Tlr7, Toll-like receptor 7, Mus musculus [P58681]

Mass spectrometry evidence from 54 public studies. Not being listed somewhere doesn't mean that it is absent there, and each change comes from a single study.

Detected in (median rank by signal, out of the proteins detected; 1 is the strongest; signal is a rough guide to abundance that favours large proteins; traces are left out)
* preosteoclasts [no. 1000 of 5600 (1 study)]
* bone marrow-derived macrophages [no. 1300 of 5100 (11 studies, middle half 880 to 1700)]
* Hoxb8-derived macrophages [no. 1300 of 5100 (2 studies, 1200 to 1400)]
* splenic red pulp macrophages [no. 1500 of 6400 (1 study)]
* cultured microglia [no. 1700 of 7000 (1 study)]
* N9 microglia [no. 1700 of 6300 (1 study)]
* bone marrow-derived dendritic cells [no. 1100 of 2600 (1 study)]
* RAW264.7 cells [no. 1600 of 4900 (5 studies, 1100 to 3200)]
* bone marrow-derived dendritic cells (Mus musculus with Murine coronavirus) [no. 1300 of 2600 (1 study)]
* liver-recruited macrophages [no. 1800 of 4600 (1 study)]
* IMG microglial cells [no. 2400 of 7700 (2 studies, 2300 to 2500)]
* alveolar macrophages [no. 1800 of 4000 (1 study)]
* J774A.1 cells [no. 2200 of 5900 (1 study)]
* peritoneal macrophages [no. 2700 of 6800 (1 study)]
* B cells [no. 2700 of 7000 (2 studies, 1600 to 3900)]
* microglia [no. 2600 of 6100 (8 studies, middle half 2000 to 3000)]
* spinal cord macrophages [no. 3300 of 8400 (1 study)]
* immortalized bone marrow-derived macrophages [no. 2700 of 5100 (3 studies, 2500 to 3500)]
* immortalized macrophages [no. 2900 of 4900 (1 study)]
* BV-2 cells [no. 3900 of 7100 (2 studies, 3400 to 4400)]
* blood myeloid cells [no. 3700 of 6000 (1 study)]
* activated B cells [no. 4700 of 7800 (2 studies, 4400 to 5100)]
* visceral adipose tissue [no. 5400 of 8700 (1 study)]
* subcutaneous adipose tissue [no. 5600 of 8700 (1 study)]
* spleen [no. 5600 of 8300 (3 studies, 4800 to 5700)]

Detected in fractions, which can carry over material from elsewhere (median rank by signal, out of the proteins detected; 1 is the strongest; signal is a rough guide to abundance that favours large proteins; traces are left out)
* bone marrow-derived macrophages, phagosomes [no. 280 of 2100 (1 study)]
* RAW264.7 cells, phagosomes [no. 400 of 2800 (1 study)]

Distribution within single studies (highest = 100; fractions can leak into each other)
* cultured microglia 100, microglia 22, BV-2 cells 11

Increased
* primary B cells from mouse lymph nodes, activated in culture | LPS + IL-4 stimulation vs naive | 37-fold (n=3)
* CD19+ B cells sorted from lymph nodes of adult C57BL/6 mice | LPS and IL-4 (24 h) vs naive | 5.7-fold (n=3)
* B cells purified from lymph nodes of adult C57BL/6 mice | anti-CD40 + IL-4 (40 h) vs naive | 9.9-fold (n=3)
* B cells purified from lymph nodes of adult C57BL/6 mice | anti-IgM (40 h) vs naive | 5.1-fold (n=3)
* B cells purified from lymph nodes of adult C57BL/6 mice | anti-IgM + anti-CD40 (40 h) vs naive | 7.8-fold (n=3)
* B cells purified from lymph nodes of adult C57BL/6 mice | anti-IgM + anti-CD40 + IL-4 (40 h) vs naive | 8.6-fold (n=3)
* B cells purified from lymph nodes of adult C57BL/6 mice | anti-IgM + IL-4 (40 h) vs naive | 7.3-fold (n=3)
* membrane fraction of bone marrow cells from INR leukemic mice co-cultured with bone marrow endothelial cells | Compound 27 Elovl1 inhibitor (7 days) vs vehicle | 2.5-fold (n=3)
* bone marrow-derived macrophages differentiated in vitro with M-CSF from C57BL/6J mice | LPS plus dexamethasone vs LPS alone (24 h) | 1.6-fold (n=4)
* liver of mice | CDAHFD vs regular chow | 1.8-fold (n=6)
* macrophages differentiated in culture from mouse Hoxb8 progenitors with M-CSF | poly(I:C) (10 µg/ml, 24 h) vs untrained | 1.6-fold (n=4)
* right ventricle of mice | Pkp2 conditional knockout vs control | 1.3-fold (n=5)
* spleen of C57BL/6J mice | 4 weeks vs 1 week of age | 2-fold (n=10)

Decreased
* primary B cells from mouse lymph nodes, activated in culture | rapamycin vs no rapamycin, both with anti-IgM + anti-CD40 + IL-4 | 2.2-fold (n=3)
* splenic CD23+ B cells from mice, purified and stimulated in vitro | TLR9 ligand added vs none, in wild-type B cells stimulated with anti-IgM and anti-CD40 | 2.9-fold (n=4)
* splenic CD23+ B cells from mice, purified and stimulated in vitro | TLR9 ligand added vs none, in Rock1 knockout B cells stimulated with anti-IgM and anti-CD40 | 3.1-fold (n=4)
* heart tissue of mice | heterozygous Chchd10 mutant knock-in vs wild type | 2-fold (n=4)
* Hoxb8-immortalized myeloid progenitors from C57BL/6 mice differentiated into macrophages in culture | CCDC134 knockout vs control sgRen | 2.3-fold (n=4)
* immortalized adult-derived mouse microglial (IMG) cells | LPS (24 h) vs untreated, in wild type cells | 1.6-fold (n=3)
* immortalized adult-derived mouse microglial (IMG) cells | LPS (24 h) vs untreated, in Kdm5b knockout cells | 1.7-fold (n=3)
* immortalized bone-marrow-derived macrophages from mice | Pam3CSK4 priming then transfected lipid IVa vs untreated | 2.2-fold (n=3)
* immortalized mouse macrophages with CRISPR MARCKS knockout | LPS (24 h) vs untreated, in MARCKS knockout cells | 1.8-fold (n=3)
* splenic B cells from adult C57BL/6J mice | fluvastatin pre-treatment vs none, both LPS + IL-4 in cholesterol-free medium | 4.5-fold (n=4)

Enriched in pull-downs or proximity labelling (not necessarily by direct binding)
* phagosome lumen proximity-labeling pull-downs from immortalized mouse bone marrow-derived macrophages | HRP-coated E. coli phagosome labeling vs unlabeled E. coli control | 4.1-fold (n=3)

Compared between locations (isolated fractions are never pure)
* Mus musculus | pDC vs cDC2 | 2.3-fold higher (n=4)